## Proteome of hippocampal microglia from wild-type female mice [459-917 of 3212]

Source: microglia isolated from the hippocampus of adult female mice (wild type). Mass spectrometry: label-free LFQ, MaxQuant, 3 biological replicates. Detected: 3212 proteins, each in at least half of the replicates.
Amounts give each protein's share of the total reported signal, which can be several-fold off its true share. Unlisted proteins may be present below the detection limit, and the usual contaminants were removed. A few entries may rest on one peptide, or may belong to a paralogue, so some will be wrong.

Rab6b (Ras-related protein Rab-6B): 450 ppm; Rac1 (Ras-related C3 botulinum toxin substrate 1): 450 ppm; Trim28 (Transcription intermediary factor 1-beta): 450 ppm; Pdha1 (Pyruvate dehydrogenase E1 component subunit alpha, somatic form, mitochondrial): 450 ppm; Tagln (Transgelin): 450 ppm; Sumo2 (Small ubiquitin-related modifier 2): 450 ppm; Tmpo (Lamina-associated polypeptide 2, isoforms alpha/zeta): 450 ppm; Ndufa8 (NADH dehydrogenase [ubiquinone] 1 alpha subcomplex subunit 8): 450 ppm.
Hnrnpa0 (Heterogeneous nuclear ribonucleoprotein A0): 450 ppm; Plcg2 (1-phosphatidylinositol 4,5-bisphosphate phosphodiesterase gamma-2): 450 ppm; Idh3b (Isocitrate dehydrogenase): 450 ppm; Slc4a2 (Anion exchange protein 2): 440 ppm; Lyn (Tyrosine-protein kinase Lyn): 440 ppm; Npepps (Puromycin-sensitive aminopeptidase): 440 ppm; Mapk3 (Mitogen-activated protein kinase 3): 440 ppm; Prdx4 (Peroxiredoxin-4): 440 ppm.
C1qbp (Complement component 1 Q subcomponent-binding protein, mitochondrial): 440 ppm; Fubp1 (Far upstream element-binding protein 1): 440 ppm; Atp5pb (ATP synthase peripheral stalk subunit b, mitochondrial): 440 ppm; Impa1 (Inositol monophosphatase 1): 440 ppm; Smarcc2 (SWI/SNF complex subunit SMARCC2): 440 ppm; Ehd4 (EH domain-containing protein 4): 430 ppm; Camk2d (calcium/calmodulin-dependent protein kinase): 430 ppm; Aco1 (Cytoplasmic aconitate hydratase): 430 ppm.
Suclg1 (Succinate--CoA ligase [ADP/GDP-forming] subunit alpha, mitochondrial): 420 ppm; Uap1l1 (UDP-N-acetylhexosamine pyrophosphorylase-like protein 1): 420 ppm; S100a9 (Protein S100-A9): 420 ppm; Ptgr3 (Prostaglandin reductase-3): 420 ppm; Psmb3 (Proteasome subunit beta type-3): 420 ppm; Vapa (Vesicle-associated membrane protein-associated protein A): 420 ppm; Calu (Calumenin): 420 ppm; Glrx3 (Glutaredoxin-3): 420 ppm.
Stx7 (Syntaxin-7): 410 ppm; Sf3a1 (Splicing factor 3A subunit 1): 410 ppm; Idh3g (Isocitrate dehydrogenase [NAD] subunit gamma 1, mitochondrial): 410 ppm; Rbp1 (Retinol-binding protein 1): 410 ppm; Spr (Sepiapterin reductase): 410 ppm; Psma2 (Proteasome subunit alpha type-2): 410 ppm; Raly (RNA-binding protein Raly): 410 ppm; Ube2i (SUMO-conjugating enzyme UBC9): 410 ppm.
Rpl6 (Large ribosomal subunit protein eL6): 410 ppm; H1-1 (Histone H1.1): 410 ppm; Rpl7a (Large ribosomal subunit protein eL8): 410 ppm; Dbnl (Drebrin-like protein): 410 ppm; Nucb1 (Nucleobindin-1): 410 ppm; Eprs1 (Bifunctional glutamate/proline--tRNA ligase): 410 ppm; Atic (Bifunctional purine biosynthesis protein ATIC): 400 ppm; Ppp1r9a (Protein phosphatase 1, regulatory subunit 9A): 400 ppm.
Dlat (Dihydrolipoyllysine-residue acetyltransferase component of pyruvate dehydrogenase complex, mitochondrial): 400 ppm; Maob (Amine oxidase [flavin-containing] B): 400 ppm; Rpl7 (Large ribosomal subunit protein uL30): 400 ppm; Alyref/Alyref2 (THO complex subunit 4): 400 ppm; Lap3 (Cytosol aminopeptidase): 400 ppm; Cse1l (Exportin-2): 400 ppm; Uso1 (General vesicular transport factor p115): 400 ppm; Anp32b (Acidic leucine-rich nuclear phosphoprotein 32 family member B): 400 ppm.
Abi3 (ABI gene family member 3): 390 ppm; Basp1 (Brain acid soluble protein 1): 390 ppm; Rps3a (Small ribosomal subunit protein eS1): 390 ppm; Copb1 (Coatomer subunit beta): 390 ppm; Coro1b (Coronin-1B): 390 ppm; Psmd2 (26S proteasome non-ATPase regulatory subunit 2): 390 ppm; Rps2 (Small ribosomal subunit protein uS5): 390 ppm; Sec13 (Protein SEC13 homolog): 390 ppm.
Psmc3 (26S proteasome regulatory subunit 6A): 390 ppm; Rpl14 (Large ribosomal subunit protein eL14): 390 ppm; Gsta4 (Glutathione S-transferase A4): 380 ppm; Sparc (SPARC): 380 ppm; Ctsh (Pro-cathepsin H): 380 ppm; Anp32e (Acidic leucine-rich nuclear phosphoprotein 32 family member E): 380 ppm; Arpc4 (Actin-related protein 2/3 complex subunit 4): 380 ppm; Sf3a3 (Splicing factor 3A subunit 3): 380 ppm.
Lrp1 (Prolow-density lipoprotein receptor-related protein 1): 380 ppm; Rplp0 (Large ribosomal subunit protein uL10): 380 ppm; Rnaset2b/Rnaset2a (Ribonuclease T2-B): 380 ppm; Dctn1 (Dynactin subunit 1): 380 ppm; Psme2 (Proteasome activator complex subunit 2): 380 ppm; Hk3 (Hexokinase-3): 380 ppm; Bphl (Serine hydrolase BPHL): 370 ppm; Dcps (m7GpppX diphosphatase): 370 ppm.
Ap2m1 (AP-2 complex subunit mu): 370 ppm; Npc2 (NPC intracellular cholesterol transporter 2): 370 ppm; Cct6a (T-complex protein 1 subunit zeta): 370 ppm; Pon3 (Serum paraoxonase/lactonase 3): 370 ppm; Rpl30 (Large ribosomal subunit protein eL30): 370 ppm; Srsf9 (Serine/arginine-rich splicing factor 9): 370 ppm; Psmd1 (26S proteasome non-ATPase regulatory subunit 1): 370 ppm; Rpl23a (Large ribosomal subunit protein uL23): 370 ppm.
Anxa2 (Annexin A2): 360 ppm; Padi2 (Protein-arginine deiminase type-2): 360 ppm; Rnpep (Aminopeptidase B): 360 ppm; Prps2 (Ribose-phosphate pyrophosphokinase 2): 360 ppm; Eif2s3x (Eukaryotic translation initiation factor 2 subunit 3, X-linked): 360 ppm; Cbr2 (Carbonyl reductase [NADPH] 2): 360 ppm; Erp44 (Endoplasmic reticulum resident protein 44): 360 ppm; Ube2n (Ubiquitin-conjugating enzyme E2 N): 360 ppm.
Fkbp2 (Peptidyl-prolyl cis-trans isomerase FKBP2): 360 ppm; Cand1 (Cullin-associated NEDD8-dissociated protein 1): 360 ppm; Hdlbp (Vigilin): 350 ppm; Cct7 (T-complex protein 1 subunit eta): 350 ppm; Rps18 (Small ribosomal subunit protein uS13): 350 ppm; Pea15 (Astrocytic phosphoprotein PEA-15): 350 ppm; Pfkl (ATP-dependent 6-phosphofructokinase, liver type): 350 ppm; Hibadh (3-hydroxyisobutyrate dehydrogenase, mitochondrial): 350 ppm.
Ppp1r7 (Protein phosphatase 1 regulatory subunit 7): 350 ppm; Cpq (Carboxypeptidase Q): 350 ppm; Nars1 (Asparagine--tRNA ligase, cytoplasmic): 350 ppm; Psmb4 (Proteasome subunit beta type-4): 350 ppm; Phb2 (Prohibitin-2): 350 ppm; Cab39l (Calcium-binding protein 39-like): 350 ppm; Pgm2 (Phosphopentomutase): 350 ppm; Isoc2a (Isochorismatase domain-containing protein 2A): 350 ppm.
Plbd2 (Putative phospholipase B-like 2): 350 ppm; Decr1 (2,4-dienoyl-CoA reductase [(3E)-enoyl-CoA-producing], mitochondrial): 350 ppm; Aifm1 (Apoptosis-inducing factor 1, mitochondrial): 350 ppm; Psmd11 (26S proteasome non-ATPase regulatory subunit 11): 350 ppm; Hnrnpab (Heterogeneous nuclear ribonucleoprotein A/B): 350 ppm; Wars1 (Tryptophan--tRNA ligase, cytoplasmic): 350 ppm; Pip4k2a (Phosphatidylinositol 5-phosphate 4-kinase type-2 alpha): 340 ppm; Snrpd1 (Small nuclear ribonucleoprotein Sm D1): 340 ppm.
Gtf2i (General transcription factor II-I): 340 ppm; Sephs1 (Selenide, water dikinase 1): 340 ppm; Pfas (Phosphoribosylformylglycinamidine synthase): 340 ppm; Ewsr1 (RNA-binding protein EWS): 340 ppm; Pld3 (5'-3' exonuclease PLD3): 340 ppm; Ddt (D-dopachrome decarboxylase): 340 ppm; Gpm6a (Neuronal membrane glycoprotein M6-a): 340 ppm; Skp1 (S-phase kinase-associated protein 1): 340 ppm.
Qki (KH domain-containing RNA-binding protein QKI): 340 ppm; Eif2s1 (Eukaryotic translation initiation factor 2 subunit 1): 340 ppm; Cox5b (Cytochrome c oxidase subunit 5B, mitochondrial): 340 ppm; Sec31a (Protein transport protein Sec31A): 330 ppm; Pls3 (Plastin-3): 330 ppm; Cpt2 (Carnitine O-palmitoyltransferase 2, mitochondrial): 330 ppm; Sub1 (Activated RNA polymerase II transcriptional coactivator p15): 330 ppm; Api5 (Apoptosis inhibitor 5): 330 ppm.
Rbm3 (RNA-binding protein 3): 330 ppm; Blmh (Bleomycin hydrolase): 330 ppm; Atp6v0d1 (V-type proton ATPase subunit d 1): 330 ppm; H2az2/H2az1 (Histone H2A.V): 330 ppm; Erlin2 (Erlin-2): 330 ppm; Cyc1 (Cytochrome c1, heme protein, mitochondrial): 330 ppm; Ddost (Dolichyl-diphosphooligosaccharide--protein glycosyltransferase 48 kDa subunit): 330 ppm; Kpna4 (Importin subunit alpha-3): 330 ppm.
Rbbp4 (Histone-binding protein RBBP4): 330 ppm; Ctnna1 (Catenin alpha-1): 320 ppm; Plxnb2 (Plexin-B2): 320 ppm; Eif3b (Eukaryotic translation initiation factor 3 subunit B): 320 ppm; Nipsnap2 (Protein NipSnap homolog 2): 320 ppm; Snrpb/Snrpn (Small nuclear ribonucleoprotein-associated protein B): 320 ppm; Cops4 (COP9 signalosome complex subunit 4): 320 ppm; Hcfc1 (Host cell factor 1): 320 ppm.
Septin7 (Septin-7): 320 ppm; Supt16h (FACT complex subunit SPT16): 320 ppm; Khsrp (Far upstream element-binding protein 2): 320 ppm; Anxa7 (Annexin A7): 320 ppm; Me2 (NAD-dependent malic enzyme, mitochondrial): 320 ppm; Snrpd2 (Small nuclear ribonucleoprotein Sm D2): 320 ppm; Camk1 (Calcium/calmodulin-dependent protein kinase type 1): 320 ppm; Lrrc59 (Leucine-rich repeat-containing protein 59): 320 ppm.
Ndufs2 (NADH dehydrogenase [ubiquinone] iron-sulfur protein 2, mitochondrial): 320 ppm; Lamb1 (Laminin subunit beta-1): 320 ppm; Septin2 (Septin-2): 310 ppm; Rpl10/Rpl10l (Large ribosomal subunit protein uL16): 310 ppm; Ncf1 (Neutrophil cytosol factor 1): 310 ppm; Vdac2 (Non-selective voltage-gated ion channel VDAC2): 310 ppm; Myh10 (Myosin-10): 310 ppm; Ak3 (GTP:AMP phosphotransferase AK3, mitochondrial): 310 ppm.
Ctbs (Di-N-acetylchitobiase): 310 ppm; Puf60 (Poly(U)-binding-splicing factor PUF60): 310 ppm; Sf1 (Splicing factor 1): 310 ppm; Ube2l3 (Ubiquitin-conjugating enzyme E2 L3): 310 ppm; Atp1a2 (Sodium/potassium-transporting ATPase subunit alpha-2): 310 ppm; Tcp1 (T-complex protein 1 subunit alpha): 310 ppm; Psmb8 (Proteasome subunit beta type-8): 310 ppm; Atp6v1e1 (V-type proton ATPase subunit E 1): 310 ppm.
Itgb1 (Integrin beta-1): 310 ppm; Naxd (ATP-dependent (S)-NAD(P)H-hydrate dehydratase): 310 ppm; Rpl12 (Large ribosomal subunit protein uL11): 310 ppm; Ilf3 (Interleukin enhancer-binding factor 3): 310 ppm; Bpnt1 (3'(2'),5'-bisphosphate nucleotidase 1): 300 ppm; Gns (N-acetylglucosamine-6-sulfatase): 300 ppm; RTRAF (RNA transcription, translation and transport factor protein): 300 ppm; Acadsb (Short/branched chain specific acyl-CoA dehydrogenase, mitochondrial): 300 ppm.
Ranbp2 (E3 SUMO-protein ligase RanBP2): 300 ppm; Hmgb2 (High mobility group protein B2): 300 ppm; Actr1a (Alpha-centractin): 300 ppm; Usp7 (Ubiquitin carboxyl-terminal hydrolase 7): 300 ppm; Mtap (S-methyl-5'-thioadenosine phosphorylase): 300 ppm; Dek (Protein DEK): 300 ppm; Uqcrh (Cytochrome b-c1 complex subunit 6, mitochondrial): 300 ppm; Celf2 (CUGBP Elav-like family member 2): 300 ppm.
Ctsc (Dipeptidyl peptidase 1): 300 ppm; Eif4h (Eukaryotic translation initiation factor 4H): 300 ppm; Cyb5r3 (NADH-cytochrome b5 reductase 3): 300 ppm; Txnl1 (Thioredoxin-like protein 1): 300 ppm; Glb1 (Beta-galactosidase): 300 ppm; Rpl11 (Large ribosomal subunit protein uL5): 290 ppm; Vps26a (Vacuolar protein sorting-associated protein 26A): 290 ppm; Pafah1b2 (Platelet-activating factor acetylhydrolase IB subunit alpha2): 290 ppm.
Tpm4 (Tropomyosin alpha-4 chain): 290 ppm; Asph (Aspartyl/asparaginyl beta-hydroxylase): 290 ppm; Ctsl (Procathepsin L): 290 ppm; Actl6a (Actin-like protein 6A): 290 ppm; Suclg2 (Succinate--CoA ligase [GDP-forming] subunit beta, mitochondrial): 290 ppm; Arcn1 (Coatomer subunit delta): 280 ppm; Nsfl1c (NSFL1 cofactor p47): 280 ppm; Cmas (N-acylneuraminate cytidylyltransferase): 280 ppm.
Lama1 (Laminin subunit alpha-1): 280 ppm; Nsf (Vesicle-fusing ATPase): 280 ppm; Ccar1 (Cell division cycle and apoptosis regulator protein 1): 280 ppm; Prkar1a (cAMP-dependent protein kinase type I-alpha regulatory subunit): 280 ppm; Dars1 (Aspartate--tRNA ligase, cytoplasmic): 280 ppm; Abca9 (ATP-binding cassette sub-family A member 9): 280 ppm; Prmt1 (Protein arginine N-methyltransferase 1): 280 ppm; Dpy30 (Protein dpy-30 homolog): 280 ppm.
Esyt1 (Extended synaptotagmin-1): 280 ppm; Cd180 (CD180 antigen): 280 ppm; Vav1 (Proto-oncogene vav): 280 ppm; Rps15 (Small ribosomal subunit protein uS19): 280 ppm; Tcea1 (Transcription elongation factor A protein 1): 270 ppm; Myh14 (Myosin-14): 270 ppm; Gmpr (GMP reductase 1): 270 ppm; Mecp2 (Methyl-CpG-binding protein 2): 270 ppm.
Oat (Ornithine aminotransferase, mitochondrial): 270 ppm; Etf1 (Eukaryotic peptide chain release factor subunit 1): 270 ppm; Cct4 (T-complex protein 1 subunit delta): 270 ppm; Srsf6 (Serine/arginine-rich splicing factor 6): 270 ppm; Sf3b1 (Splicing factor 3B subunit 1): 270 ppm; Nap1l4 (Nucleosome assembly protein 1-like 4): 270 ppm; U2af1 (Splicing factor U2AF 35 kDa subunit): 270 ppm; Prkar2a (cAMP-dependent protein kinase type II-alpha regulatory subunit): 270 ppm.
Tuba1a/Tuba3a (Tubulin alpha-1A chain): 270 ppm; Psmd7 (26S proteasome non-ATPase regulatory subunit 7): 270 ppm; Eif3a (Eukaryotic translation initiation factor 3 subunit A): 270 ppm; Lamtor5 (Ragulator complex protein LAMTOR5): 260 ppm; Ola1 (Obg-like ATPase 1): 260 ppm; Lasp1 (LIM and SH3 domain protein 1): 260 ppm; Acot2 (Acyl-coenzyme A thioesterase 2, mitochondrial): 260 ppm; Nudt21 (Cleavage and polyadenylation specificity factor subunit 5): 260 ppm.
Csnk2a1 (Casein kinase II subunit alpha): 260 ppm; Myo18a (Unconventional myosin-XVIIIa): 260 ppm; Gnpda1 (Glucosamine-6-phosphate deaminase 1): 260 ppm; Acaa1a (3-ketoacyl-CoA thiolase A, peroxisomal): 260 ppm; Arrb1 (Beta-arrestin-1): 260 ppm; Ndufv2 (NADH dehydrogenase [ubiquinone] flavoprotein 2, mitochondrial): 260 ppm; Pdxk (Pyridoxal kinase): 260 ppm; Mthfd1 (C-1-tetrahydrofolate synthase, cytoplasmic): 260 ppm.
Dazap1 (DAZ-associated protein 1): 260 ppm; Yars1 (Tyrosine--tRNA ligase, cytoplasmic): 260 ppm; Rpl22 (Large ribosomal subunit protein eL22): 260 ppm; Dnaja2 (DnaJ homolog subfamily A member 2): 260 ppm; Letm1 (Mitochondrial proton/calcium exchanger protein): 260 ppm; Lypla1 (Acyl-protein thioesterase 1): 250 ppm; Banf1 (Barrier-to-autointegration factor): 250 ppm; Dpp3 (Dipeptidyl peptidase 3): 250 ppm.
Stk39 (STE20/SPS1-related proline-alanine-rich protein kinase): 250 ppm; Srgap2 (SLIT-ROBO Rho GTPase-activating protein 2): 250 ppm; Naca (Nascent polypeptide-associated complex subunit alpha, muscle-specific form): 250 ppm; Ubtf (Nucleolar transcription factor 1): 250 ppm; Mmut (Methylmalonyl-CoA mutase, mitochondrial): 250 ppm; Rbm8a (RNA-binding protein 8A): 250 ppm; Cpsf6 (Cleavage and polyadenylation specificity factor subunit 6): 250 ppm; Naxe (NAD(P)H-hydrate epimerase): 250 ppm.
Rplp1 (Large ribosomal subunit protein P1): 250 ppm; Ilk (Scaffold protein ILK): 250 ppm; Blvra (Biliverdin reductase A): 250 ppm; Smchd1 (Structural maintenance of chromosomes flexible hinge domain-containing protein 1): 250 ppm; Dbt (Lipoamide acyltransferase component of branched-chain alpha-keto acid dehydrogenase complex, mitochondrial): 250 ppm; Psmd13 (26S proteasome non-ATPase regulatory subunit 13): 250 ppm; Gpd1l (Glycerol-3-phosphate dehydrogenase 1-like protein): 250 ppm; Sgpl1 (Sphingosine-1-phosphate lyase 1): 250 ppm.
Tnpo1 (Transportin-1): 250 ppm; Aldh3a2 (Aldehyde dehydrogenase family 3 member A2): 250 ppm; Psmd12 (26S proteasome non-ATPase regulatory subunit 12): 250 ppm; Psmc6 (26S proteasome regulatory subunit 10B): 250 ppm; Ipo5 (Importin-5): 250 ppm; Tsn (Translin): 250 ppm; Snx1 (Sorting nexin-1): 250 ppm; Psmc2 (26S proteasome regulatory subunit 7): 250 ppm.
Rpl4 (Large ribosomal subunit protein uL4): 250 ppm; Eno2 (Gamma-enolase): 240 ppm; Alb (Albumin): 240 ppm; Pitpna (Phosphatidylinositol transfer protein alpha isoform): 240 ppm; Dst (Dystonin): 240 ppm; Eif3i (Eukaryotic translation initiation factor 3 subunit I): 240 ppm; Brk1 (Protein BRICK1): 240 ppm; Rcc1 (Regulator of chromosome condensation): 240 ppm.
Ak1 (Adenylate kinase isoenzyme 1): 240 ppm; Gmps (GMP synthase [glutamine-hydrolyzing]): 240 ppm; Ndufs3 (NADH dehydrogenase [ubiquinone] iron-sulfur protein 3, mitochondrial): 240 ppm; Dynll1 (Dynein light chain 1, cytoplasmic): 240 ppm; Rhog (Rho-related GTP-binding protein RhoG): 240 ppm; Gaa (Lysosomal alpha-glucosidase): 240 ppm; Rps13 (Small ribosomal subunit protein uS15): 240 ppm; Rps7 (Small ribosomal subunit protein eS7): 240 ppm.
Caprin1 (Caprin-1): 240 ppm; Anxa11 (Annexin A11): 240 ppm; Gpx4 (Phospholipid hydroperoxide glutathione peroxidase GPX4): 240 ppm; Napa (Alpha-soluble NSF attachment protein): 240 ppm; Ptgr2 (Prostaglandin reductase 2): 240 ppm; Tmed10 (Transmembrane emp24 domain-containing protein 10): 240 ppm; Pgm1 (Phosphoglucomutase-1): 240 ppm; Ndufa9 (NADH dehydrogenase [ubiquinone] 1 alpha subcomplex subunit 9, mitochondrial): 230 ppm.
H2bc7/H2bc12/Hist1h2bp/… (Histone H2B type 1-F/J/L): 230 ppm; Ostf1 (Osteoclast-stimulating factor 1): 230 ppm; Ilf2 (Interleukin enhancer-binding factor 2): 230 ppm; Rpl15 (Large ribosomal subunit protein eL15): 230 ppm; Dnajc3 (DnaJ homolog subfamily C member 3): 230 ppm; Rcn2 (Reticulocalbin-2): 230 ppm; Cnpy2 (Protein canopy homolog 2): 230 ppm; Upf1 (Regulator of nonsense transcripts 1): 230 ppm.
Lrpap1 (Alpha-2-macroglobulin receptor-associated protein): 230 ppm; Rab2a (Ras-related protein Rab-2A): 230 ppm; Elob (Elongin-B): 230 ppm; Pcmt1 (Protein-L-isoaspartate(D-aspartate) O-methyltransferase): 230 ppm; Ap1g1 (AP-1 complex subunit gamma-1): 230 ppm; Psmd6 (26S proteasome non-ATPase regulatory subunit 6): 230 ppm; U2af2 (Splicing factor U2AF 65 kDa subunit): 230 ppm; Pepd (Xaa-Pro dipeptidase): 230 ppm.
Vapb (Vesicle-associated membrane protein-associated protein B): 230 ppm; Apbb1ip (Amyloid beta A4 precursor protein-binding family B member 1-interacting protein): 230 ppm; Eps15l1 (Epidermal growth factor receptor substrate 15-like 1): 230 ppm; Mbp (Myelin basic protein): 230 ppm; Nup155 (Nuclear pore complex protein Nup155): 230 ppm; Arpc5 (Actin-related protein 2/3 complex subunit 5): 230 ppm; Cmpk1 (UMP-CMP kinase): 230 ppm; Prep (Prolyl endopeptidase): 230 ppm.
Golgb1 (Golgin B1): 230 ppm; Prpf40a (Pre-mRNA-processing factor 40 homolog A): 220 ppm; Gatd3 (Glutamine amidotransferase-like class 1 domain-containing protein 3, mitochondrial): 220 ppm; Psmc4 (26S proteasome regulatory subunit 6B): 220 ppm; Gatm (Glycine amidinotransferase, mitochondrial): 220 ppm; Ugp2 (UTP--glucose-1-phosphate uridylyltransferase): 220 ppm; Serpinh1 (Serpin H1): 220 ppm; Nap1l1 (Nucleosome assembly protein 1-like 1): 220 ppm.
Cpne3 (Copine-3): 220 ppm; Strap (Serine-threonine kinase receptor-associated protein): 220 ppm; Ppp1cb (Serine/threonine-protein phosphatase PP1-beta catalytic subunit): 220 ppm; Hpgds (Hematopoietic prostaglandin D synthase): 220 ppm; S100a8 (Protein S100-A8): 220 ppm; Phyhd1 (Phytanoyl-CoA dioxygenase domain-containing protein 1): 220 ppm; Uba2 (SUMO-activating enzyme subunit 2): 220 ppm; Eif3c (Eukaryotic translation initiation factor 3 subunit C): 220 ppm.
Tppp (Tubulin polymerization-promoting protein): 220 ppm; Mapre1 (Microtubule-associated protein RP/EB family member 1): 220 ppm; Snrpg (Small nuclear ribonucleoprotein G): 220 ppm; Rpl3 (Large ribosomal subunit protein uL3): 220 ppm; Gspt1/Gspt2 (Eukaryotic peptide chain release factor GTP-binding subunit ERF3A): 220 ppm; Pura (Transcriptional activator protein Pur-alpha): 220 ppm; Snu13 (NHP2-like protein 1): 220 ppm; Gfap (Glial fibrillary acidic protein): 220 ppm.
Opa1 (Dynamin-like GTPase OPA1, mitochondrial): 220 ppm; Glyr1 (Cytokine-like nuclear factor N-PAC): 220 ppm; Srsf10 (Serine/arginine-rich splicing factor 10): 220 ppm; Sart3 (Spliceosome associated factor 3, U4/U6 recycling protein): 220 ppm; Cope (Coatomer subunit epsilon): 220 ppm; Lims1 (LIM and senescent cell antigen-like-containing domain protein 1): 220 ppm; Itgav (Integrin alpha-V): 220 ppm; Supt5h (Transcription elongation factor SPT5): 220 ppm.
Hmox2 (Heme oxygenase 2): 220 ppm; Sacm1l (Phosphatidylinositol-3-phosphatase SAC1): 220 ppm; Ppa1 (Inorganic pyrophosphatase): 220 ppm; Ptbp3 (Polypyrimidine tract-binding protein 3): 220 ppm; Eif3l (Eukaryotic translation initiation factor 3 subunit L): 220 ppm; Rbbp9 (Serine hydrolase RBBP9): 220 ppm; Smpdl3a (Cyclic GMP-AMP phosphodiesterase SMPDL3A): 210 ppm; Snrnp70 (U1 small nuclear ribonucleoprotein 70 kDa): 210 ppm.
Rbm39 (RNA-binding protein 39): 210 ppm; C1qb (Complement C1q subcomponent subunit B): 210 ppm; Nampt (Nicotinamide phosphoribosyltransferase): 210 ppm; Rps21 (Small ribosomal subunit protein eS21): 210 ppm; Cdc37 (Hsp90 co-chaperone Cdc37): 210 ppm; Pgrmc1 (Membrane-associated progesterone receptor component 1): 210 ppm; Nmt1 (Glycylpeptide N-tetradecanoyltransferase 1): 210 ppm; Acss1 (Acetyl-coenzyme A synthetase 2-like, mitochondrial): 210 ppm.
Syk (Tyrosine-protein kinase SYK): 210 ppm; Galns (N-acetylgalactosamine-6-sulfatase): 210 ppm; Ppa2 (Inorganic pyrophosphatase 2, mitochondrial): 210 ppm; Lamp1 (Lysosome-associated membrane glycoprotein 1): 210 ppm; Atp6v1c1 (V-type proton ATPase subunit C 1): 210 ppm; Pmm2 (Phosphomannomutase 2): 210 ppm; Crocc (Rootletin): 210 ppm; Ppp2cb (Serine/threonine-protein phosphatase 2A catalytic subunit beta isoform): 210 ppm.
Ncf2 (Neutrophil cytosol factor 2): 210 ppm; Pdcd6 (Programmed cell death protein 6): 210 ppm; Aldh4a1 (Delta-1-pyrroline-5-carboxylate dehydrogenase, mitochondrial): 210 ppm; Top2b (DNA topoisomerase 2-beta): 210 ppm; Rps11 (Small ribosomal subunit protein uS17): 210 ppm; Acad9 (Complex I assembly factor ACAD9, mitochondrial): 210 ppm; Abcb1a/Abcb1b (ATP-dependent translocase ABCB1): 210 ppm; Tcerg1 (Transcription elongation regulator 1): 200 ppm.
Lsm2 (U6 snRNA-associated Sm-like protein LSm2): 200 ppm; Fgd2 (FYVE, RhoGEF and PH domain-containing protein 2): 200 ppm; Hsd17b11 (Estradiol 17-beta-dehydrogenase 11): 200 ppm; Nherf1 (Na(+)/H(+) exchange regulatory cofactor NHE-RF1): 200 ppm; Prpsap2 (Phosphoribosyl pyrophosphate synthase-associated protein 2): 200 ppm; Atp6v1h (V-type proton ATPase subunit H): 200 ppm; Cenpv (Centromere protein V): 200 ppm; Stx12 (Syntaxin-12): 200 ppm.
Nomo1 (BOS complex subunit NOMO1): 200 ppm; Ak2 (Adenylate kinase 2, mitochondrial): 200 ppm; Mpi (Mannose-6-phosphate isomerase): 200 ppm; Timm13 (Mitochondrial import inner membrane translocase subunit Tim13): 200 ppm; Aldh1l1 (Cytosolic 10-formyltetrahydrofolate dehydrogenase): 200 ppm; Erap1 (Endoplasmic reticulum aminopeptidase 1): 200 ppm; Adsl (Adenylosuccinate lyase): 200 ppm; Snrpa1 (U2 small nuclear ribonucleoprotein A'): 200 ppm.
Psmd3 (26S proteasome non-ATPase regulatory subunit 3): 200 ppm; Ckap4 (Cytoskeleton-associated protein 4): 200 ppm; Atp6v1g1 (V-type proton ATPase subunit G 1): 200 ppm; Mlec (Malectin): 200 ppm; Rps28 (Small ribosomal subunit protein eS28): 200 ppm; Ahnak (AHNAK nucleoprotein): 200 ppm; Sec23a (Protein transport protein Sec23A): 200 ppm; Hint2 (Adenosine 5'-monophosphoramidase HINT2): 200 ppm.
Plp1 (Myelin proteolipid protein): 200 ppm; Gstm5 (Glutathione S-transferase Mu 5): 200 ppm; Ugt1a7 (UDP-glucuronosyltransferase 1A7): 200 ppm; Sars1 (Serine--tRNA ligase, cytoplasmic): 200 ppm; Dctn2 (Dynactin subunit 2): 200 ppm; Rp2 (Protein XRP2): 200 ppm; Nans (N-acetylneuraminate-9-phosphate synthase): 200 ppm; Bub3 (Mitotic checkpoint protein BUB3): 190 ppm.
Nup93 (Nuclear pore complex protein Nup93): 190 ppm; Sun2 (SUN domain-containing protein 2): 190 ppm; Timm8a1 (Mitochondrial import inner membrane translocase subunit Tim8 A): 190 ppm; Ndufb10 (NADH dehydrogenase [ubiquinone] 1 beta subcomplex subunit 10): 190 ppm; Apeh (Acylamino-acid-releasing enzyme): 190 ppm; Bdh1 (D-beta-hydroxybutyrate dehydrogenase, mitochondrial): 190 ppm; Dnaja1 (DnaJ homolog subfamily A member 1): 190 ppm; Rock2 (Rho-associated protein kinase 2): 190 ppm.
Eps15 (Epidermal growth factor receptor substrate 15): 190 ppm; Pla2g15 (Lysosomal phospholipase A and acyltransferase): 190 ppm; Mvp (Major vault protein): 190 ppm; Fkbp4 (Peptidyl-prolyl cis-trans isomerase FKBP4): 190 ppm; Psmc1 (26S proteasome regulatory subunit 4): 190 ppm; Usp14 (Ubiquitin carboxyl-terminal hydrolase 14): 190 ppm; Pck2 (Phosphoenolpyruvate carboxykinase [GTP], mitochondrial): 190 ppm; Pygm (Glycogen phosphorylase, muscle form): 190 ppm.
Gltp (Glycolipid transfer protein): 190 ppm; Uqcrfs1 (Cytochrome b-c1 complex subunit Rieske, mitochondrial): 190 ppm; Dhdh (Trans-1,2-dihydrobenzene-1,2-diol dehydrogenase): 190 ppm; Arrb2 (Beta-arrestin-2): 190 ppm; Hdac1 (Histone deacetylase 1): 190 ppm; Hibch (3-hydroxyisobutyryl-CoA hydrolase, mitochondrial): 190 ppm; Snx12 (Sorting nexin-12): 190 ppm; Eif3f (Eukaryotic translation initiation factor 3 subunit F): 190 ppm.
Inpp5d (Phosphatidylinositol 3,4,5-trisphosphate 5-phosphatase 1): 190 ppm; Fkbp15 (FK506-binding protein 15): 190 ppm; Snrpa (U1 small nuclear ribonucleoprotein A): 190 ppm; Dnajb11 (DnaJ homolog subfamily B member 11): 190 ppm; Atp5me (ATP synthase F(0) complex subunit e, mitochondrial): 190 ppm; Top1 (DNA topoisomerase 1): 190 ppm; Lonp1 (Lon protease homolog, mitochondrial): 190 ppm; Ptpn1 (Tyrosine-protein phosphatase non-receptor type 1): 190 ppm.
Prcp (Lysosomal Pro-X carboxypeptidase): 190 ppm; P2ry12 (P2Y purinoceptor 12): 190 ppm; Gmpr2 (GMP reductase 2): 190 ppm.